== GEMIN2 (Gem-associated protein 2) in Homo sapiens (entries 1 to 156 of 313) ==

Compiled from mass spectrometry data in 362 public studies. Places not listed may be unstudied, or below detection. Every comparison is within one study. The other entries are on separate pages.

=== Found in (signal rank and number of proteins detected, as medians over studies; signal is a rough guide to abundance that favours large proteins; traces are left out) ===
trophectoderm-like cells	rank 1600 of 8600 (1 study)
HEK293T cells (Homo sapiens with Severe acute respiratory syndrome coronavirus 2)	rank 1300 of 5200 (1 study)
germinal vesicle oocytes	rank 1500 of 6000 (1 study)
2-cell embryo	rank 1600 of 6100 (1 study)
MD55A3 cells	rank 1800 of 7700 (1 study)
Burkitt lymphoma tumor	rank 1600 of 4900 (1 study)
QBI-293 cells	rank 2000 of 7000 (1 study)
NCI-H2030 cells	rank 2000 of 6200 (1 study)
KM12SM cells	rank 2300 of 6700 (1 study)
EBC-1 cells	rank 2100 of 5000 (2 studies, 1900 to 2200)
Huh7 cells (Homo sapiens with Zika virus)	rank 1300 of 1800 (1 study)
lymphoma cell lines	rank 3000 of 9100 (1 study)
LP-1 cells	rank 2900 of 8100 (1 study)
HMC3 cells	rank 2900 of 8100 (2 studies, 2800 to 3000)
embryoid bodies	rank 2800 of 7200 (1 study)
BT-474 cells	rank 2900 of 8000 (2 studies, 2600 to 3200)
HEL cells	rank 2500 of 5500 (1 study)
HAP1 cells	rank 2800 of 7000 (9 studies, middle half 2600 to 3800)
KM12C cells	rank 2800 of 6800 (1 study)
induced pluripotent stem cells	rank 3000 of 7800 (11 studies, middle half 2600 to 3500)
HepG2 cells	rank 3000 of 7800 (11 studies, middle half 2300 to 3800)
T-REx-293 cells	rank 3200 of 8900 (1 study)
naive pluripotent stem cells	rank 2200 of 4300 (1 study)
HEK293T cells	rank 2600 of 5800 (34 studies, middle half 2000 to 3200)
HEK293 cells	rank 2900 of 7100 (27 studies, middle half 2500 to 3400)
293T cells	rank 3000 of 7600 (1 study)
MCF-7 cells	rank 3100 of 7800 (9 studies, middle half 2900 to 3500)
iPSC-derived cardiac cells	rank 2900 of 6800 (1 study)
NT2-D1 cells	rank 2500 of 4800 (1 study)
LPS141 cells	rank 2900 of 6600 (1 study)
pluripotent stem cells	rank 2700 of 5600 (1 study)
SW620 cells	rank 3100 of 7300 (2 studies, 2500 to 3600)
MEG-01 cells	rank 3100 of 7300 (2 studies, 2900 to 3200)
293T cells (Homo sapiens with Severe acute respiratory syndrome coronavirus 2)	rank 3100 of 7600 (1 study)
blastocyst	rank 2700 of 5800 (1 study)
iPS cells	rank 2400 of 4300 (3 studies, 2100 to 3600)
colon organoids	rank 3200 of 7500 (1 study)
NCI-H1975 cells	rank 3300 of 7900 (1 study)
pancreatic cancer cell lines	rank 2200 of 3500 (1 study)
NBL-S cells	rank 2300 of 3900 (1 study)
PC-3 cells	rank 3100 of 7200 (6 studies, 980 to 5000)
DAOY cells	rank 2800 of 5900 (2 studies, 2400 to 3300)
imBMEP-A cells	rank 2200 of 3500 (1 study)
HEK293 Flp-In cells	rank 3400 of 8400 (1 study)
HaCaT cells (Homo sapiens with Human alphaherpesvirus 1)	rank 2900 of 5800 (1 study)
PSN1 cells	rank 3600 of 8900 (1 study)
hESC-derived organoids	rank 3200 of 7200 (1 study)
SUM159PT cells	rank 3000 of 6400 (3 studies, 2600 to 4100)
lentoid bodies	rank 3500 of 8700 (1 study)
MEL202 R625G-DEG cells	rank 3400 of 7900 (1 study)
jejunal enteroids	rank 3100 of 6700 (1 study)
transplanted colon organoids	rank 2600 of 4700 (1 study)
prostate cancer cells	rank 3800 of 9600 (1 study)
GSC456 glioblastoma stem cells	rank 3200 of 7000 (1 study)
iPSC-derived cardiomyocytes	rank 3000 of 6200 (3 studies, 2900 to 3900)
BEAS-2B cells	rank 2800 of 5100 (2 studies, 1100 to 4400)
AML cells	rank 3100 of 6200 (2 studies, 2700 to 3500)
SK-MEL-2 cells	rank 3200 of 6600 (1 study)
SK-N-BE(2) cells	rank 3200 of 6800 (2 studies, 2700 to 3800)
SW480 cells	rank 3500 of 7900 (3 studies, 3400 to 4600)
Huh7 xenograft tumor (Homo sapiens with Mus musculus)	rank 2600 of 4400 (1 study)
Ramos cells	rank 3200 of 6600 (3 studies, 2600 to 3600)
A549-ACE2 cells	rank 2900 of 5100 (1 study)
OCI-AML2 cells	rank 2700 of 4400 (2 studies, 1400 to 3900)
K562 cells	rank 3400 of 7000 (13 studies, middle half 2800 to 3800)
Huh7 cells (Homo sapiens with Severe acute respiratory syndrome coronavirus 2)	rank 3500 of 7600 (1 study)
A549 cells (Homo sapiens with Influenza B virus)	rank 3000 of 5300 (1 study)
BLM cells	rank 3600 of 7700 (1 study)
U1 cells (Homo sapiens with Human immunodeficiency virus 1)	rank 3300 of 6400 (1 study)
MDA-MB-468 cells	rank 4300 of 11000 (1 study)
glioblastoma cells	rank 2500 of 3600 (1 study)
KM12 cells	rank 3400 of 6700 (1 study)
BeWo b30 cells	rank 2600 of 4000 (1 study)
SET-2 cells	rank 3200 of 5900 (1 study)
ovarian tumor	rank 3800 of 8100 (2 studies, 3200 to 4400)
SK-MEL-147 cells	rank 3800 of 8000 (1 study)
Kasumi-1 cells	rank 2800 of 4500 (2 studies, 1900 to 3700)
COR-L24 cells	rank 3900 of 8500 (1 study)
ERα-CALUX cells	rank 2900 of 4700 (1 study)
HPAC cells	rank 3300 of 6100 (1 study)
Merkel cell carcinoma xenograft tumor (Homo sapiens with Mus musculus)	rank 4400 of 11000 (1 study)
22Rv1 cells	rank 3500 of 6700 (3 studies, 1600 to 3900)
SEM cells	rank 3900 of 8100 (1 study)
AMO-1 cells	rank 3100 of 5300 (1 study)
MDA-MB-231 cells	rank 3500 of 6800 (6 studies, 2500 to 4500)
A375R cells	rank 3200 of 5600 (1 study)
melanoma cells	rank 3700 of 7400 (1 study)
H460 cells	rank 3500 of 6500 (1 study)
OVCAR-8 cells	rank 3400 of 6300 (2 studies, 2800 to 4100)
TEX cells	rank 3600 of 6800 (1 study)
A549 cells (Homo sapiens with Influenza A virus)	rank 4000 of 8600 (3 studies, 3500 to 5500)
OCI-Ly1 cells	rank 3900 of 7900 (1 study)
D283 Med cells	rank 4300 of 9600 (1 study)
A431 cells	rank 3400 of 6200 (2 studies, 2600 to 4200)
A549-ACE2 cells (Homo sapiens with Severe acute respiratory syndrome coronavirus 2)	rank 3200 of 5400 (2 studies, 2900 to 3500)
mesenchymal stem cells	rank 3700 of 6900 (2 studies, 3400 to 4000)
colorectal tumor	rank 4400 of 10000 (1 study)
soleus muscle	rank 3400 of 5800 (1 study)
sperm	rank 3700 of 6800 (2 studies, 3100 to 4200)
BE(2)-C cells	rank 3900 of 7400 (1 study)
leukemic stem/progenitor cells	rank 4000 of 7800 (1 study)
PANC-1 cells	rank 4100 of 8500 (2 studies, 3700 to 4600)
Huh7 cells	rank 4000 of 7900 (6 studies, 860 to 4900)
A549 cells	rank 3600 of 6400 (13 studies, middle half 3200 to 3900)
H441 cells	rank 4000 of 7700 (2 studies, 3900 to 4100)
KG-1 cells	rank 3500 of 6000 (1 study)
Jurkat cells	rank 3900 of 7500 (8 studies, middle half 3500 to 4300)
HEK293A cells	rank 3000 of 4400 (1 study)
KYSE-270 cells	rank 4100 of 8300 (1 study)
NALM-6 cells	rank 4200 of 8100 (1 study)
peripheral blood AML blasts	rank 3400 of 5500 (1 study)
UT-7 cells	rank 3500 of 5900 (1 study)
RC-K8 cells	rank 4100 of 7800 (1 study)
mobilized peripheral blood CD34+ cells	rank 4200 of 8300 (1 study)
KG-1a cells	rank 3600 of 6000 (1 study)
induced neurons	rank 4100 of 7600 (3 studies, 3900 to 5500)
Flp-In 293 cells	rank 4100 of 7700 (1 study)
MM6 cells	rank 3600 of 5900 (1 study)
NCI-H660 cells	rank 4600 of 9500 (1 study)
colon goblet cells	rank 3900 of 6800 (1 study)
MIA PaCa-2 cells	rank 3800 of 6500 (6 studies, 1900 to 4600)
DU145 cells	rank 3700 of 6200 (2 studies, 3400 to 4000)
cerebral organoids	rank 4100 of 7700 (2 studies, 3900 to 4400)
THP-1 cells	rank 3700 of 6200 (4 studies, 2800 to 4200)
iPSC-derived neurons	rank 3500 of 5600 (2 studies, 2700 to 4400)
HaCaT cells	rank 4300 of 8400 (3 studies, 2900 to 5200)
SNU-C5 cells (Homo sapiens with Escherichia coli)	rank 4500 of 9100 (1 study)
OPM-2 cells	rank 4300 of 8100 (1 study)
neural progenitor cells	rank 4100 of 7500 (2 studies, 3200 to 5000)
OECM-1 cells	rank 3900 of 6700 (1 study)
jejunal mucosa	rank 3900 of 6400 (1 study)
SNU-C5 cells	rank 4300 of 8000 (1 study)
U2OS cells	rank 4100 of 7100 (4 studies, 2900 to 4500)
A549 cells (Homo sapiens with Simian adenovirus Y25 with Severe acute respiratory syndrome coronavirus 2)	rank 3900 of 6400 (1 study)
RPMI 8226 cells	rank 3400 of 4900 (1 study)
RKO cells	rank 4200 of 7400 (1 study)
intestinal epithelial cell monolayers	rank 3600 of 5500 (1 study)
HEL92.1.7 cells	rank 3700 of 5800 (1 study)
IMR-90 cells	rank 4200 of 7500 (1 study)
cultured cancer cells	rank 4500 of 8300 (1 study)
iPSC-derived midbrain progenitor cells	rank 4000 of 6700 (1 study)
1BR3-hTERT cells	rank 4200 of 7400 (1 study)
ovarian clear cell carcinoma cells	rank 3900 of 6100 (1 study)
SaOS-2 cells	rank 4200 of 7000 (1 study)
HL-60 cells	rank 3800 of 5700 (1 study)
1321N1 cells	rank 5200 of 11000 (1 study)
Mono-Mac-6 cells	rank 3900 of 6000 (1 study)
embryonic stem cells	rank 4500 of 8100 (4 studies, 2600 to 6300)
DLD-1 cells	rank 4800 of 9300 (2 studies, 4500 to 5200)
BT-20 cells	rank 4500 of 8100 (1 study)
MM.1S cells	rank 4200 of 7000 (3 studies, 4000 to 5400)
U-937 cells	rank 4000 of 6400 (3 studies, 3300 to 5100)
HFFF-TERT fibroblasts	rank 4200 of 7000 (1 study)
foreskin fibroblasts	rank 4300 of 7200 (1 study)
EA.hy926 cells	rank 4500 of 7900 (2 studies, 4300 to 4700)
OCI-AML3 cells	rank 3900 of 6000 (1 study)